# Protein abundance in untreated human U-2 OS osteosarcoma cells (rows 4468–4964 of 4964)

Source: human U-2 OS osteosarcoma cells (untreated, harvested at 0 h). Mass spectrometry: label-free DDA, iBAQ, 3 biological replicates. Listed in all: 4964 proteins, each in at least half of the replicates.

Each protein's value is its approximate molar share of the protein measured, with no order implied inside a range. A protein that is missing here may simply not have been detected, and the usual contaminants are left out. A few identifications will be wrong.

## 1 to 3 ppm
gene	name
ABCB10	ATP-binding cassette sub-family B member 10, mitochondrial
ABCC3	ATP-binding cassette sub-family C member 3
ABRAXAS1	BRCA1-A complex subunit Abraxas 1
ACP6	Lysophosphatidic acid phosphatase type 6
ACTR8	Actin-related protein 8
ADGRL2	Adhesion G protein-coupled receptor L2
AFF4	AF4/FMR2 family member 4
AGAP1	Arf-GAP with GTPase, ANK repeat and PH domain-containing protein 1
AKAP17A	A-kinase anchor protein 17A
ANAPC2	Anaphase-promoting complex subunit 2
APBB2	Amyloid beta precursor protein binding family B member 2
APOBEC3D	DNA dC->dU-editing enzyme APOBEC-3D
ARAP3	Arf-GAP with Rho-GAP domain, ANK repeat and PH domain-containing protein 3
ARFGEF1	Brefeldin A-inhibited guanine nucleotide-exchange protein 1
ARHGEF18	Rho guanine nucleotide exchange factor 18
ARK2N	Protein ARK2N
ATM	Serine-protein kinase ATM
AURKC	Aurora kinase C
AVL9	Late secretory pathway protein AVL9 homolog
B4GALT1	Beta-1,4-galactosyltransferase 1
BANP	Protein BANP
BCL9	B-cell CLL/lymphoma 9 protein
C2CD5	C2 domain-containing protein 5
C9orf72	Guanine nucleotide exchange factor C9orf72
CCDC93	Coiled-coil domain-containing protein 93
CCNC	Cyclin-C
CENPC	Centromere protein C
CENPH	Centromere protein H
CENPI	Centromere protein I
CENPX	Centromere protein X
CEP41	Centrosomal protein of 41 kDa
CEP78	Centrosomal protein of 78 kDa
CHD1	Chromodomain-helicase-DNA-binding protein 1
CIT	Citron Rho-interacting kinase
CKAP2	Cytoskeleton-associated protein 2
CLIP2	CAP-Gly domain-containing linker protein 2
CLK1	Dual specificity protein kinase CLK1
CLK3	Dual specificity protein kinase CLK3
COL12A1	Collagen alpha-1(XII) chain
COL4A1	Collagen alpha-1(IV) chain
COL6A3	Collagen alpha-3(VI) chain
COQ8A	Atypical kinase COQ8A, mitochondrial
CTNNAL1	Alpha-catulin
DGLUCY	D-glutamate cyclase, mitochondrial
DLG5	Disks large homolog 5
DMD	Dystrophin
DNAJC17	DnaJ homolog subfamily C member 17
DNMBP	Dynamin-binding protein
DOK1	Docking protein 1
DPAGT1	UDP-N-acetylglucosamine--dolichyl-phosphate N-acetylglucosaminephosphotransferase
DPH1	2-(3-amino-3-carboxypropyl)histidine synthase subunit 1
E2F3	Transcription factor E2F3
ECD	Protein ecdysoneless homolog
EFR3A	Protein EFR3 homolog A
ELP1	Elongator complex protein 1
ENPP1	Ectonucleotide pyrophosphatase/phosphodiesterase family member 1
EPB41	Protein 4.1
ERMP1	Endoplasmic reticulum metallopeptidase 1
FAM210B	Protein FAM210B, mitochondrial
FARP1	FERM, ARHGEF and pleckstrin domain-containing protein 1
FARP2	FERM, ARHGEF and pleckstrin domain-containing protein 2
FBN2	Fibrillin-2
FNTB	Protein farnesyltransferase subunit beta
FRMD5	FERM domain-containing protein 5
GALNT1	Polypeptide N-acetylgalactosaminyltransferase 1
GGA2	ADP-ribosylation factor-binding protein GGA2
GLE1	mRNA export factor GLE1
GLI1	Zinc finger protein GLI1
GLMN	Glomulin
GOLGA4	Golgin subfamily A member 4
GPAM	Glycerol-3-phosphate acyltransferase 1, mitochondrial
GPR107	Protein GPR107
GPR89A/GPR89B	Golgi pH regulator A
GSE1	Genetic suppressor element 1
HAPLN1	Hyaluronan and proteoglycan link protein 1
HEATR5B	HEAT repeat-containing protein 5B
IDO1	Indoleamine 2,3-dioxygenase 1
IGF1R	Insulin-like growth factor 1 receptor
INPP1	Inositol polyphosphate 1-phosphatase
INTS6	Integrator complex subunit 6
ISG20L2	Interferon-stimulated 20 kDa exonuclease-like 2
ITFG1	T-cell immunomodulatory protein
KIAA1217	Sickle tail protein homolog
KIDINS220	Kinase D-interacting substrate of 220 kDa
KIF13A	Kinesin-like protein KIF13A
KIF3B	Kinesin-like protein KIF3B
KNTC1	Kinetochore-associated protein 1
KYAT3	Kynurenine--oxoglutarate transaminase 3
LAYN	Layilin
LIMD1	LIM domain-containing protein 1
LOXL2	Lysyl oxidase homolog 2
LPIN1	Phosphatidate phosphatase LPIN1
LRRC42	Leucine-rich repeat-containing protein 42
LRRC57	Leucine-rich repeat-containing protein 57
LRSAM1	E3 ubiquitin-protein ligase LRSAM1
LYST	Lysosomal-trafficking regulator
MAD2L1BP	MAD2L1-binding protein
MAGEA11	Melanoma-associated antigen 11
MAGEA12	Melanoma-associated antigen 12
MAPKAP1	Target of rapamycin complex 2 subunit MAPKAP1
MCM3AP	Germinal-center associated nuclear protein
METTL16	RNA N(6)-adenosine-methyltransferase METTL16
MTMR14	Phosphatidylinositol-3,5-bisphosphate 3-phosphatase MTMR14
MVD	Diphosphomevalonate decarboxylase
MYLK	Myosin light chain kinase, smooth muscle
MYO9B	Unconventional myosin-IXb
NDOR1	NADPH-dependent diflavin oxidoreductase 1
NEO1	Neogenin
NFX1	Transcriptional repressor NF-X1
NIPBL	Nipped-B-like protein
NISCH	Nischarin
NLRX1	NLR family member X1
NMT2	Glycylpeptide N-tetradecanoyltransferase 2
NOL8	Nucleolar protein 8
NOM1	Nucleolar MIF4G domain-containing protein 1
NR3C1	Glucocorticoid receptor
OFD1	Centriole and centriolar satellite protein OFD1
OTUD4	OTU domain-containing protein 4
PAM	Peptidyl-glycine alpha-amidating monooxygenase
PAPOLG	Poly(A) polymerase gamma
PARP12	Protein mono-ADP-ribosyltransferase PARP12
PAXBP1	PAX3- and PAX7-binding protein 1
PCM1	Pericentriolar material 1 protein
PDXP	Chronophin
PEAK1	Inactive tyrosine-protein kinase PEAK1
PI4KA	Phosphatidylinositol 4-kinase alpha
PIGG	GPI ethanolamine phosphate transferase 2, catalytic subunit
PIK3R4	Phosphoinositide 3-kinase regulatory subunit 4
PLCD1	1-phosphatidylinositol 4,5-bisphosphate phosphodiesterase delta-1
POM121	Nuclear envelope pore membrane protein POM 121
PPM1B	Protein phosphatase 1B
PPP3CB	Serine/threonine-protein phosphatase 2B catalytic subunit beta isoform
PSMG2	Proteasome assembly chaperone 2
PTPN12	Tyrosine-protein phosphatase non-receptor type 12
PTPRK	Receptor-type tyrosine-protein phosphatase kappa
PYGM	Glycogen phosphorylase, muscle form
RAB22A	Ras-related protein Rab-22A
RAD9A	Cell cycle checkpoint control protein RAD9A
RASA4/RASA4B	Ras GTPase-activating protein 4
RBM45	RNA-binding protein 45
RFX2/RFX3	DNA-binding protein RFX2
RGPD3	RanBP2-like and GRIP domain-containing protein 3
RLF	Zinc finger protein Rlf
RNF216	E3 ubiquitin-protein ligase RNF216
RNPC3	RNA-binding region-containing protein 3
RPAP1	RNA polymerase II-associated protein 1
RPTOR	Regulatory-associated protein of mTOR
RSBN1	Lysine-specific demethylase 9
RSRC2	Arginine/serine-rich coiled-coil protein 2
RTN4IP1	NAD(P)H oxidoreductase RTN4IP1, mitochondrial
SAMD4A	Protein Smaug homolog 1
SBNO1	Protein strawberry notch homolog 1
SCAF1	Splicing factor, arginine/serine-rich 19
SCYL2	SCY1-like protein 2
SENP1	Sentrin-specific protease 1
SETD1A	Histone-lysine N-methyltransferase SETD1A
SETD3	Actin-histidine N-methyltransferase
SFSWAP	Splicing factor, suppressor of white-apricot homolog
SHKBP1	SH3KBP1-binding protein 1
SHPRH	E3 ubiquitin-protein ligase SHPRH
SINHCAF	SIN3-HDAC complex-associated factor
SIPA1L1	Signal-induced proliferation-associated 1-like protein 1
SIRT1	NAD-dependent protein deacetylase sirtuin-1
SKA1	SKA complex subunit 1
SKIC3	Superkiller complex protein 3
SLC25A17	Peroxisomal membrane protein PMP34
SLC25A19	Mitochondrial thiamine pyrophosphate carrier
SLC25A33	Solute carrier family 25 member 33
SLC4A7	Sodium bicarbonate cotransporter 3
SMARCD3	SWI/SNF-related matrix-associated actin-dependent regulator of chromatin subfamily D member 3
SMC5	Structural maintenance of chromosomes protein 5
SMC6	Structural maintenance of chromosomes protein 6
SPAST	Spastin
SPG7	Mitochondrial inner membrane m-AAA protease component paraplegin
SRGAP2/SRGAP2C/SRGAP2B/…	SLIT-ROBO Rho GTPase-activating protein 2
STIM2	Stromal interaction molecule 2
STK10	Serine/threonine-protein kinase 10
SYNRG	Synergin gamma
TAF5	Transcription initiation factor TFIID subunit 5
TAF6	Transcription initiation factor TFIID subunit 6
TBC1D15	TBC1 domain family member 15
TBC1D2	TBC1 domain family member 2A
TBC1D32	Protein broad-minded
TEX2	Testis-expressed protein 2
TFAP4	Transcription factor AP-4
TINF2	TERF1-interacting nuclear factor 2
TLE3	Transducin-like enhancer protein 3
TLK1	Serine/threonine-protein kinase tousled-like 1
TM7SF3	Transmembrane 7 superfamily member 3
TMEM120A	Transmembrane protein 120A
TOPBP1	DNA topoisomerase 2-binding protein 1
TOX4	TOX high mobility group box family member 4
TRAPPC11	Trafficking protein particle complex subunit 11
TRAPPC14	Trafficking protein particle complex subunit 14
TRIM22	E3 ubiquitin-protein ligase TRIM22
TRIP4	Activating signal cointegrator 1
TRPS1	Zinc finger transcription factor Trps1
TSPYL2	Testis-specific Y-encoded-like protein 2
UACA	Uveal autoantigen with coiled-coil domains and ankyrin repeats
UBE2G1	Ubiquitin-conjugating enzyme E2 G1
UBE2J1	Ubiquitin-conjugating enzyme E2 J1
UBE3C	Ubiquitin-protein ligase E3C
USP19	Ubiquitin carboxyl-terminal hydrolase 19
USP28	Ubiquitin carboxyl-terminal hydrolase 28
USP48	Ubiquitin carboxyl-terminal hydrolase 48
VIPAS39	Spermatogenesis-defective protein 39 homolog
VPS13C	Intermembrane lipid transfer protein VPS13C
VPS35L	VPS35 endosomal protein-sorting factor-like
VPS53	Vacuolar protein sorting-associated protein 53 homolog
WRAP53	Telomerase Cajal body protein 1
XRCC4	DNA repair protein XRCC4
XRN1	5'-3' exoribonuclease 1
YTHDC2	3'-5' RNA helicase YTHDC2
ZBTB2	Zinc finger and BTB domain-containing protein 2
ZC2HC1A	Zinc finger C2HC domain-containing protein 1A
ZC3H7B	Zinc finger CCCH domain-containing protein 7B
ZEB1	Zinc finger E-box-binding homeobox 1
ZFTRAF1	Zinc finger TRAF-type-containing protein 1
ZFYVE1	Zinc finger FYVE domain-containing protein 1
ZFYVE16	Zinc finger FYVE domain-containing protein 16
ZMYM2	Zinc finger MYM-type protein 2
ZNF146	Zinc finger protein OZF
ZNF579	Zinc finger protein 579

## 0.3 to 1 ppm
gene	description
ABCB1	ATP-dependent translocase ABCB1
ABCC4	ATP-binding cassette sub-family C member 4
ABCC5	ATP-binding cassette sub-family C member 5
ABR	Active breakpoint cluster region-related protein
ACAD10	Acyl-CoA dehydrogenase family member 10
ACTR5	Actin-related protein 5
AGRN	Agrin
AKAP9	A-kinase anchor protein 9
ALDH4A1	Delta-1-pyrroline-5-carboxylate dehydrogenase, mitochondrial
ALG12	Dol-P-Man:Man(7)GlcNAc(2)-PP-Dol alpha-1,6-mannosyltransferase
ALG8	Dolichyl pyrophosphate Glc1Man9GlcNAc2 alpha-1,3-glucosyltransferase
ANK3	Ankyrin-3
ANKRD13A/ANKRD13D	Ankyrin repeat domain-containing protein 13A
AP5B1	AP-5 complex subunit beta-1
ARID2	AT-rich interactive domain-containing protein 2
ARMH3	Armadillo-like helical domain-containing protein 3
ATAD5	ATPase family AAA domain-containing protein 5
ATRN	Attractin
BICD2	Protein bicaudal D homolog 2
BOD1L1	Biorientation of chromosomes in cell division protein 1-like 1
BPTF	Nucleosome-remodeling factor subunit BPTF
BRD1	Bromodomain-containing protein 1
BRPF1	Peregrin
BUB1B	Mitotic checkpoint serine/threonine-protein kinase BUB1 beta
C4A/C4B	Complement C4-A
CAMSAP1	Calmodulin-regulated spectrin-associated protein 1
CAMSAP2	Calmodulin-regulated spectrin-associated protein 2
CCDC154	Coiled-coil domain-containing protein 154
CCDC9	Coiled-coil domain-containing protein 9
CDAN1	Codanin-1
CERT1	Ceramide transfer protein
CHD2	Chromodomain-helicase-DNA-binding protein 2
CHD8	Chromodomain-helicase-DNA-binding protein 8
CHPF	Chondroitin sulfate synthase 2
CLASP2	CLIP-associating protein 2
CLEC16A	Protein CLEC16A
CMTR2	Cap-specific mRNA (nucleoside-2'-O-)-methyltransferase 2
CORO1A	Coronin-1A
CORO2A	Coronin-2A
CRACR2A	EF-hand calcium-binding domain-containing protein 4B
CREBBP	CREB-binding protein
DDX11/DDX12P/DDX11L8	ATP-dependent DNA helicase DDX11
DGKA	Diacylglycerol kinase alpha
DGKE	Diacylglycerol kinase epsilon
DNAJC16	DnaJ homolog subfamily C member 16
DOCK5	Dedicator of cytokinesis protein 5
EFCAB3	EF-hand calcium-binding domain-containing protein 3
EHD2	EH domain-containing protein 2
EHMT1	Histone-lysine N-methyltransferase EHMT1
ELF2	ETS-related transcription factor Elf-2
EML3	Echinoderm microtubule-associated protein-like 3
EPG5	Ectopic P granules protein 5 homolog
EPHB4	Ephrin type-B receptor 4
EXOC6	Exocyst complex component 6
FANCG	Fanconi anemia group G protein
FAT1	Protocadherin Fat 1
FMNL1	Formin-like protein 1
FOXP1	Forkhead box protein P1
FRMD4A	FERM domain-containing protein 4A
GAK	Cyclin-G-associated kinase
GBP2	Guanylate-binding protein 2
GGA3	ADP-ribosylation factor-binding protein GGA3
GNE	Bifunctional UDP-N-acetylglucosamine 2-epimerase/N-acetylmannosamine kinase
GPATCH8	G patch domain-containing protein 8
GPC4	Glypican-4
GRK5/GRK6	G protein-coupled receptor kinase 5
GTPBP8	GTP-binding protein 8
HEATR3	HEAT repeat-containing protein 3
HECTD1	E3 ubiquitin-protein ligase HECTD1
HERC2	E3 ubiquitin-protein ligase HERC2
HPS6	BLOC-2 complex member HPS6
HTT	Huntingtin
IGSF3	Immunoglobulin superfamily member 3
INTS8	Integrator complex subunit 8
IPO13	Importin-13
ITCH/WWP1	E3 ubiquitin-protein ligase Itchy homolog
ITPRID2	Protein ITPRID2
ITPRIPL2	Inositol 1,4,5-trisphosphate receptor-interacting protein-like 2
JADE3	Protein Jade-3
JMJD1C	Probable JmjC domain-containing histone demethylation protein 2C
JUP	Junction plakoglobin
KATNB1	Katanin p80 WD40 repeat-containing subunit B1
KDM5A	Lysine-specific demethylase 5A
KIAA1671	Uncharacterized protein KIAA1671
KIF20B	Kinesin-like protein KIF20B
KIF21A	Kinesin-like protein KIF21A
KIF3A	Kinesin-like protein KIF3A
KLHL7	Kelch-like protein 7
KMT2B	Histone-lysine N-methyltransferase 2B
L1CAM	Neural cell adhesion molecule L1
L1RE1	LINE-1 retrotransposable element ORF1 protein
LENG8	Leukocyte receptor cluster member 8
LOXL4	Lysyl oxidase homolog 4
LRRC14	Leucine-rich repeat-containing protein 14
LRRFIP2	Leucine-rich repeat flightless-interacting protein 2
MAOB	Amine oxidase [flavin-containing] B
MAP4K5	Mitogen-activated protein kinase kinase kinase kinase 5
MASTL	Serine/threonine-protein kinase greatwall
METTL13	eEF1A lysine and N-terminal methyltransferase
MGA	MAX gene-associated protein
MICAL3	[F-actin]-monooxygenase MICAL3
MICALL1	MICAL-like protein 1
MOCS3	Adenylyltransferase and sulfurtransferase MOCS3
MON2	Protein MON2 homolog
MSH3	DNA mismatch repair protein Msh3
MTMR2	Phosphatidylinositol-3,5-bisphosphate 3-phosphatase MTMR2
MYO18A	Unconventional myosin-XVIIIa
MYO5B	Unconventional myosin-Vb
NBAS	NBAS subunit of NRZ tethering complex
NEDD4	E3 ubiquitin-protein ligase NEDD4
NEDD4L	E3 ubiquitin-protein ligase NEDD4-like
NFXL1	NF-X1-type zinc finger protein NFXL1
NGLY1	Peptide-N(4)-(N-acetyl-beta-glucosaminyl)asparagine amidase
NUDT8	Mitochondrial coenzyme A diphosphatase NUDT8
OSBP2	Oxysterol-binding protein 2
OSBPL5	Oxysterol-binding protein-related protein 5
PARP10	Protein mono-ADP-ribosyltransferase PARP10
PATZ1	POZ-, AT hook-, and zinc finger-containing protein 1
PCCA	Propionyl-CoA carboxylase alpha chain, mitochondrial
PCDH11X/PCDH11Y	Protocadherin-11 X-linked
PCIF1	mRNA (2'-O-methyladenosine-N(6)-)-methyltransferase
PDE4D	3',5'-cyclic-AMP phosphodiesterase 4D
PFKFB3	6-phosphofructo-2-kinase/fructose-2,6-bisphosphatase 3
PHKA1	Phosphorylase b kinase regulatory subunit alpha, skeletal muscle isoform
PIGO	GPI ethanolamine phosphate transferase 3, catalytic subunit
PIK3C2A	Phosphatidylinositol 4-phosphate 3-kinase C2 domain-containing subunit alpha
PKP4	Plakophilin-4
PLCH1	1-phosphatidylinositol 4,5-bisphosphate phosphodiesterase eta-1
PLIN4	Perilipin-4
PM20D2	Xaa-Arg dipeptidase
PPFIA1	Liprin-alpha-1
PPP1R21	Protein phosphatase 1 regulatory subunit 21
PRKCD	Protein kinase C delta type
PRRC2B	Protein PRRC2B
PTPRS	Receptor-type tyrosine-protein phosphatase S
RAD18	E3 ubiquitin-protein ligase RAD18
RAF1	RAF proto-oncogene serine/threonine-protein kinase
RARS2	Probable arginine--tRNA ligase, mitochondrial
RELCH	RAB11-binding protein RELCH
RHBDF2	Inactive rhomboid protein 2
RHOBTB3	Rho-related BTB domain-containing protein 3
RICTOR	Rapamycin-insensitive companion of mTOR
RIPOR1	Rho family-interacting cell polarization regulator 1
RNF168	E3 ubiquitin-protein ligase RNF168
SAMD9	Sterile alpha motif domain-containing protein 9
SBF1	Myotubularin-related protein 5
SCAP	Sterol regulatory element-binding protein cleavage-activating protein
SEC24D	Protein transport protein Sec24D
SELENON	Selenoprotein N
SEMA4C	Semaphorin-4C
SENP2	Sentrin-specific protease 2
SETDB1	Histone-lysine N-methyltransferase SETDB1
SEZ6L2	Seizure 6-like protein 2
SFXN2	Sideroflexin-2
SIL1	Nucleotide exchange factor SIL1
SLC38A10	Solute carrier family 38 member 10
SLC39A10	Zinc transporter ZIP10
SLC39A6	Zinc transporter ZIP6
SLC44A2	Choline transporter-like protein 2
SLFN5	Schlafen family member 5
SLMAP	Sarcolemmal membrane-associated protein
SNX14	Sorting nexin-14
SNX33	Sorting nexin-33
SPEG	Striated muscle preferentially expressed protein kinase
SPEN	Msx2-interacting protein
SPTBN2	Spectrin beta chain, non-erythrocytic 2
STAT6	Signal transducer and activator of transcription 6
STK39	STE20/SPS1-related proline-alanine-rich protein kinase
STX17	Syntaxin-17
TAF3	Transcription initiation factor TFIID subunit 3
TAF4	Transcription initiation factor TFIID subunit 4
TAF6L	TAF6-like RNA polymerase II p300/CBP-associated factor-associated factor 65 kDa subunit 6L
TAOK1	Serine/threonine-protein kinase TAO1
TARS3	Threonine--tRNA ligase 2, cytoplasmic
TASOR2	Protein TASOR 2
TAX1BP1	Tax1-binding protein 1
TBC1D1	TBC1 domain family member 1
TBC1D4	TBC1 domain family member 4
TIMELESS	Protein timeless homolog
TMEM132A	Transmembrane protein 132A
TOP3A	DNA topoisomerase 3-alpha
TRIM11	E3 ubiquitin-protein ligase TRIM11
TRIM21	E3 ubiquitin-protein ligase TRIM21
TRIM24	Transcription intermediary factor 1-alpha
TRIOBP	TRIO and F-actin-binding protein
TRIP11	Thyroid receptor-interacting protein 11
TRIT1	tRNA dimethylallyltransferase
TSR3	18S rRNA aminocarboxypropyltransferase
TTC17	Tetratricopeptide repeat protein 17
TUT4	Terminal uridylyltransferase 4
TWNK	Twinkle mtDNA helicase
UBR1	E3 ubiquitin-protein ligase UBR1
USP16	Ubiquitin carboxyl-terminal hydrolase 16
USP34	Ubiquitin carboxyl-terminal hydrolase 34
VANGL1	Vang-like protein 1
VCAN	Versican core protein
VCPIP1	Deubiquitinating protein VCPIP1
VPS11	Vacuolar protein sorting-associated protein 11 homolog
VWA8	von Willebrand factor A domain-containing protein 8
WDR70	WD repeat-containing protein 70
WNK1	Serine/threonine-protein kinase WNK1
WNK2	Serine/threonine-protein kinase WNK2
WRN	Bifunctional 3'-5' exonuclease/ATP-dependent helicase WRN
WRNIP1	ATPase WRNIP1
XIRP2	Xin actin-binding repeat-containing protein 2
XRCC3	DNA repair protein XRCC3
XYLT2	Xylosyltransferase 2
ZNF131	Zinc finger protein 131
ZNF143	Zinc finger protein 143
ZNF217	Zinc finger protein 217
ZNF532	Zinc finger protein 532
ZNF592	Zinc finger protein 592
ZNF609	Zinc finger protein 609
ZNF644	Zinc finger protein 644
ZNF773	Zinc finger protein 773
ZNFX1	NFX1-type zinc finger-containing protein 1

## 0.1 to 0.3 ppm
symbol	description
ADCY3	Adenylate cyclase type 3
AFG2B	ATPase family gene 2 protein homolog B
ANKRD27	Ankyrin repeat domain-containing protein 27
ARAP2/TMPRSS11D	Arf-GAP with Rho-GAP domain, ANK repeat and PH domain-containing protein 2
ARHGAP21	Rho GTPase-activating protein 21
CDC6	Cell division control protein 6 homolog
CFAP54	Cilia- and flagella-associated protein 54
CHD3	Chromodomain-helicase-DNA-binding protein 3
CLIP1	CAP-Gly domain-containing linker protein 1
CRYBG3	Very large A-kinase anchor protein
CUL7	Cullin-7
DDX60	Probable ATP-dependent RNA helicase DDX60
DIP2B	Disco-interacting protein 2 homolog B
DIS3L2	DIS3-like exonuclease 2
DNA2	DNA replication ATP-dependent helicase/nuclease DNA2
EDRF1	Erythroid differentiation-related factor 1
FIGNL1	Fidgetin-like protein 1
FYCO1	FYVE and coiled-coil domain-containing protein 1
GRK2/GRK3	Beta-adrenergic receptor kinase 1
INPP4A	Inositol polyphosphate-4-phosphatase type I A
INPPL1	Phosphatidylinositol 3,4,5-trisphosphate 5-phosphatase 2
ITSN2	Intersectin-2
KCTD9	BTB/POZ domain-containing protein KCTD9
KIF13B	Kinesin-like protein KIF13B
KMT2A	Histone-lysine N-methyltransferase 2A
KMT2D	Histone-lysine N-methyltransferase 2D
LCP1	Plastin-2
MAN1A1	Mannosyl-oligosaccharide 1,2-alpha-mannosidase IA
MYO5A	Unconventional myosin-Va
OTUD7B/OTUD7A	OTU domain-containing protein 7B
PACS1	Phosphofurin acidic cluster sorting protein 1
PALD1	Paladin
PCDH7	Protocadherin-7
PCNX3	Pecanex-like protein 3
PHRF1	PHD and RING finger domain-containing protein 1
PIEZO1	Piezo-type mechanosensitive ion channel component 1
PIK3C3	Phosphatidylinositol 3-kinase catalytic subunit type 3
PNPLA8	Calcium-independent phospholipase A2-gamma
SDK2	Protein sidekick-2
SLC19A1	Reduced folate transporter
SV2A	Synaptic vesicle glycoprotein 2A
TLN2	Talin-2
TNRC6B	Trinucleotide repeat-containing gene 6B protein
TRAF2	TNF receptor-associated factor 2
TRAF6	TNF receptor-associated factor 6
TRAFD1	TRAF-type zinc finger domain-containing protein 1
TTC21B	Tetratricopeptide repeat protein 21B
VPS13D	Intermembrane lipid transfer protein VPS13D
ZFC3H1	Zinc finger C3H1 domain-containing protein

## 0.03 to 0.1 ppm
gene_name	name
CDK5RAP2	CDK5 regulatory subunit-associated protein 2
FSIP2	Fibrous sheath-interacting protein 2
HERC1	Probable E3 ubiquitin-protein ligase HERC1
MYO18B	Unconventional myosin-XVIIIb
SETX	Probable helicase senataxin
SMG1	Serine/threonine-protein kinase SMG1
XPO6	Exportin-6
ZNF280C	Zinc finger protein 280C
ZNF614/ZNF883	Zinc finger protein 614